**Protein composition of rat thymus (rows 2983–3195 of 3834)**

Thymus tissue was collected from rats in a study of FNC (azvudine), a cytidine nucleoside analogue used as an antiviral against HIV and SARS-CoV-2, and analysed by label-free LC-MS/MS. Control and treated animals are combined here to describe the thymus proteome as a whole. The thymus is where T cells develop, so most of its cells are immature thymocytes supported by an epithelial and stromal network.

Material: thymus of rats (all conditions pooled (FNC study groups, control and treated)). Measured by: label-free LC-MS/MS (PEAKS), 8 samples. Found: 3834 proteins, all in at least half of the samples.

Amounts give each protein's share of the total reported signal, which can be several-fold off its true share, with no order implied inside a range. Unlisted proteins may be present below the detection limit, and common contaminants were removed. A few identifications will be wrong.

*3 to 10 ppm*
• Abcb7 (Iron-sulfur clusters transporter ABCB7, mitochondrial)
• Adissp (Adipose-secreted signaling protein)
• Aim2 (Absent in melanoma 2)
• Akap12 (A-kinase anchor protein 12)
• Ank1 (Ankyrin 1)
• Ankrd17 (Ankyrin repeat domain 17)
• Aox2 (Aldehyde oxidase)
• Aplf (Aprataxin and PNKP-like factor)
• Apmap (Adipocyte plasma membrane-associated protein)
• Araf (Serine/threonine-protein kinase A-Raf)
• Ascc1 (Activating signal cointegrator 1 complex subunit 1)
• Asl (Argininosuccinate lyase)
• Atf2 (Cyclic AMP-dependent transcription factor ATF-2)
• Bola3 (BolA family member 3)
• Btaf1 (B-TFIID TATA-box-binding protein-associated factor 1)
• C2cd5 (C2 calcium-dependent domain-containing 5)
• Cc2d1b (Coiled-coil and C2 domain-containing protein 1B)
• Cdk19 (Cell division cycle 2-like 6 (CDK8-like) (Predicted) isoform CRA_c)
• Cfd (Complement factor D)
• Chdh (Choline dehydrogenase, mitochondrial)
• Ciao3 (Cytosolic iron-sulfur assembly component 3)
• Cks2 (Cyclin-dependent kinases regulatory subunit)
• Clpx (ATP-dependent clpX-like chaperone, mitochondrial)
• Cnih4 (Cornichon family AMPA receptor auxiliary protein 4)
• Coasy (Coenzyme A synthase)
• Cog3 (Component of oligomeric Golgi complex 3)
• Cog4 (Component of oligomeric Golgi complex 4)
• Col1a2 (Collagen alpha-2(I) chain)
• Colgalt1 (Collagen beta(1-O)galactosyltransferase 1)
• Commd1 (COMM domain-containing protein 1)
• Commd6 (COMM domain-containing 6)
• Cpsf4 (Cleavage and polyadenylation specificity factor subunit 4)
• Cryz (Quinone oxidoreductase)
• Ctbp1 (C-terminal-binding protein 1)
• Dctn3 (Dynactin subunit 3)
• Ddx19a (RNA helicase)
• Ddx20 (RNA helicase)
• DDX3Y (RNA helicase)
• Ddx50 (RNA helicase)
• Dhx16 (RNA helicase)
• Dhx30 (ATP-dependent RNA helicase DHX30)
• Dhx38 (RNA helicase)
• Diablo (Diablo homolog mitochondrial)
• Dnajc17 (DnaJ homolog subfamily C member 17)
• Dnttip2 (Deoxynucleotidyltransferase terminal -interacting protein 2)
• Dtd2 (D-aminoacyl-tRNA deacylase)
• Dynlt3 (Dynein light chain Tctex-type 3)
• Ebna1bp2 (Probable rRNA-processing protein EBP2)
• Eef1a2 (Elongation factor 1-alpha 2)
• Ehmt2 (Euchromatic histone lysine methyltransferase 2)
• Eif1 (Eukaryotic translation initiation factor 1)
• Eif4g3 (Eukaryotic translation initiation factor 4 gamma 3)
• Elmsan1 (ELM2 and Myb/SANT domain containing 1)
• ENSRNOG00000065855 (Ig-like domain-containing protein)
• Epcam (Epithelial cell adhesion molecule)
• Epx (Eosinophil peroxidase)
• Fah (Fumarylacetoacetase)
• Fam91a1 (Fam91a1 protein)
• Fdxr (NADPH:adrenodoxin oxidoreductase, mitochondrial)
• Fyn (Tyrosine-protein kinase)
• Gabpb2 (GA-binding protein transcription factor subunit beta 2)
• Gbp6 (Guanylate-binding protein family member 6)
• Gemin4 (Gem (nuclear organelle)-associated protein 4)
• Gigyf2 (GRB10-interacting GYF protein 2)
• Glrx (Glutaredoxin-1)
• Golga4 (Golgin subfamily A member 4)
• Golph3 (Golgi phosphoprotein 3)
• Gosr1 (Golgi SNAP receptor complex member 1)
• Grk6 (G protein-coupled receptor kinase)
• Gtf3c3 (General transcription factor IIIC subunit 3)
• Guk1 (Guanylate kinase)
• Heatr1 (HEAT repeat-containing protein 1)
• Hectd3 (HECT domain E3 ubiquitin protein ligase 3)
• Hip1r (Huntingtin interacting protein 1 related)
• Hmgn5 (High mobility group nucleosome-binding domain-containing protein 5)
• Hmox1 (Heme oxygenase 1)
• Incenp (Inner centromere protein)
• Inpp5k (Inositol polyphosphate-5-phosphatase K)
• Ints12 (Integrator complex subunit 12)
• Isca2 (Iron-sulfur cluster assembly 2)
• Isoc2b (Isochorismatase domain containing 2b)
• Itga4 (Integrin subunit alpha 4)
• Itih1 (Inter-alpha trypsin inhibitor heavy chain 1)
• Itpr3 (Inositol 1 4 5-trisphosphate receptor)
• Jup (Junction plakoglobin)
• Kat8 (Histone acetyltransferase KAT8)
• Kif13b (Kinesin 13B)
• Klhl22 (Kelch-like protein 22)
• Kras (GTPase KRas)
• Lamb3 (Laminin subunit beta 3)
• Lamp1 (Lysosomal associated membrane protein 1)
• Lrrc57 (Leucine-rich repeat-containing protein 57)
• Lsg1 (Large subunit GTPase 1 homolog)
• Ly9 (Lymphocyte antigen 9)
• Map2k4 (Dual specificity mitogen-activated protein kinase kinase 4)
• Mapre2 (Microtubule-associated protein RP/EB family member 2)
• Mavs (Mitochondrial antiviral-signaling protein)
• Mbd2 (Methyl-CpG-binding domain protein 2)
• Mbnl2 (Muscleblind-like protein 2)
• Mboat7 (Leng4 protein)
• Med15 (Mediator of RNA polymerase II transcription subunit 15)
• Men1 (Menin)
• Mettl3 (Methyltransferase-like 3)
• Mgat1 (Alpha-1,3-mannosyl-glycoprotein 2-beta-N-acetylglucosaminyltransferase)
• MKL1met (Megakaryoblastic leukemia 1 met)
• Mlst8 (G protein beta subunit-like)
• Mmgt1 (ER membrane protein complex subunit 5)
• Mon2 (Protein MON2 homolog)
• Mov10 (RNA helicase)
• Mpc2 (Mitochondrial pyruvate carrier 2)
• Mre11 (Double-strand break repair protein MRE11)
• Mrpl10 (39S ribosomal protein L10 mitochondrial)
• Mtor (Serine/threonine-protein kinase mTOR)
• Mvd (Diphosphomevalonate decarboxylase)
• Ndc1 (Nucleoporin NDC1)
• Nme3 (Nucleoside diphosphate kinase)
• Nras (GTPase NRas)
• Nudcd3 (Nudcd3 protein)
• Odr4 (Protein odr-4 homolog)
• Oxr1 (Oxidation resistance protein 1)
• Padi2 (Protein-arginine deiminase type-2)
• Parp10 (Poly [ADP-ribose] polymerase)
• Parp3
• Pcif1 (Phosphorylated CTD-interacting factor 1)
• Pdlim2 (PDZ and LIM domain protein 2)
• Pik3cg (Phosphatidylinositol-4 5-bisphosphate 3-kinase)
• Poglut3 (Protein O-glucosyltransferase 3)
• Pogz (Pogo transposable element with ZNF domain (Predicted) isoform CRA_a)
• Pold3 (DNA polymerase delta subunit 3)
• Ppil4 (Peptidyl-prolyl cis-trans isomerase)
• Ppp1r10 (MHC class I region proline-rich protein CAT53)
• Ppp1r21 (Coiled-coil domain-containing protein 128)
• Ppp3ca (Protein phosphatase 3 catalytic subunit alpha)
• Ppp3cb (Serine/threonine-protein phosphatase)
• Prkrip1 (PRKR-interacting protein 1)
• Prrc1 (Protein PRRC1)
• Psme3 (Proteaseome (Prosome macropain) 28 subunit 3)
• Psmg3 (Proteasome assembly chaperone 3)
• Pum1 (Pumilio RNA-binding family member 1)
• Pus10 (tRNA pseudouridine(55) synthase)
• Pwp2 (PWP2 small subunit processome component)
• Q8M7G5 (ATP synthase subunit a)
• Rad23a (UV excision repair protein RAD23)
• Rad51 (DNA repair protein RAD51 homolog)
• Rai1 (Retinoic acid-induced 1)
• RanoTL (MHC class Ib antigen)
• Rasa1 (Ras GTPase-activating protein 1)
• Rbm4 (RCG48334 isoform CRA_b)
• rCG_21066
• RGD1311078 (RCG35178 isoform CRA_b)
• Ric8a (Chaperone Ric-8A)
• Ring1 (E3 ubiquitin-protein ligase RING1)
• Rlc-a (Myosin regulatory light chain RLC-A)
• Rmnd5a (RING-type E3 ubiquitin transferase)
• Rnf31 (RBR-type E3 ubiquitin transferase)
• Rngtt (mRNA-capping enzyme)
• Rnpep (Arginyl aminopeptidase (Aminopeptidase B))
• Ro60 (Ro60 Y RNA-binding protein)
• Rpp14 (Ribonuclease P)
• Rps27 (Small ribosomal subunit protein eS27)
• Rrp12 (Ribosomal RNA-processing 12 homolog)
• RT1-N3 (MHC class I)
• Rufy1 (RUN and FYVE domain-containing 1)
• Sccpdh (Saccharopine dehydrogenase-like oxidoreductase)
• Sde2 (UBL fusion protein SDE2)
• Serpina3n (Serine protease inhibitor A3N)
• Serpinb6a (Serine (Or cysteine) peptidase inhibitor clade B member 6a)
• Setd1a (SET domain-containing 1A histone lysine methyltransferase)
• Smad1 (Mothers against decapentaplegic homolog)
• Smc5 (Structural maintenance of chromosomes protein 5)
• Sms (Spermine synthase)
• Snf8 (Vacuolar-sorting protein SNF8)
• Sntb2 (Syntrophin beta 2)
• Sorl1 (Sortilin-related receptor)
• Sort1 (Sortilin)
• Sparc (SPARC)
• Spta1 (Spectrin alpha erythrocytic 1)
• Sptb (Spectrin beta chain)
• Srp14 (Signal recognition particle 14 kDa protein)
• Srp19 (Signal recognition particle 19)
• Stambp (STAM-binding protein)
• Stat2 (Signal transducer and activator of transcription)
• Stau1 (Stau1 protein)
• Tars2 (Threonine--tRNA ligase, mitochondrial)
• Tax1bp1 (Tax1-binding protein 1 homolog)
• Tfcp2 (Tcfcp2 protein)
• Tk1 (Thymidine kinase)
• Tmx2 (Thioredoxin-related transmembrane protein 2)
• Tnpo2 (Transportin 2)
• Toe1 (Target of EGR1 exonuclease)
• Tp53rk (Non-specific serine/threonine protein kinase)
• Tpm4 (Tropomyosin alpha-4 chain)
• Tprg1l (Tumor protein p63-regulated gene 1-like protein)
• Trappc6b (Trafficking protein particle complex 6B)
• Trmt2a (RCG36750 isoform CRA_a)
• Tspan14 (Tetraspanin)
• Txnip (Thioredoxin-interacting protein)
• Ube2o (Ubiquitin-conjugating enzyme E2O)
• Ubr2 (E3 ubiquitin-protein ligase)
• Uck2 (Uridine/cytidine kinase)
• Utp4 (Cirrhosis autosomal recessive 1A (Human))
• Vps11 (Vacuolar protein sorting-associated protein 11 homolog)
• Vps18 (Vacuolar protein sorting-associated protein 18 homolog)
• Wdr44 (WD repeat-containing protein 44)
• Wdr59 (WD repeat domain 59)
• Wiz (WIZ zinc finger)
• Xpo4 (Exportin 4)
• Xrn1 (5'-3' exoribonuclease 1)
• Xylb (Xylulose kinase)
• Ybx3 (Y-box-binding protein 3)
• Zc3h7b (Zinc finger CCCH-type-containing 7B)
• Zfp280d (Similar to suppressor of hairy wing homolog 4 isoform 1 (Predicted) isoform CRA_b)
• Zfp346 (Zinc finger protein 346)